Pleurotus ostreatus PLEOSDRAFT_1060405 Glycosyltransferase family 69 protein [A0A067NXJ5]

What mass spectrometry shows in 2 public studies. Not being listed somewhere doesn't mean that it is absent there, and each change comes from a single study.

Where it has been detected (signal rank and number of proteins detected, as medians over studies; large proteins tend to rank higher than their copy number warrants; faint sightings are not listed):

* cultured cells; rank 1900 of 3500 (2 studies, 1300 to 2500)

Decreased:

* Pleurotus ostreatus mycelium grown in submerged culture; xylose only vs glucose only as carbon source: 1.8-fold (n=2)
* Pleurotus ostreatus mycelium grown in submerged culture; 70% glucose/30% xylose vs glucose only as carbon source: 1.8-fold (n=2)
* Pleurotus ostreatus mycelium grown in submerged culture; 30% glucose/70% xylose vs glucose only as carbon source: 2-fold (n=2)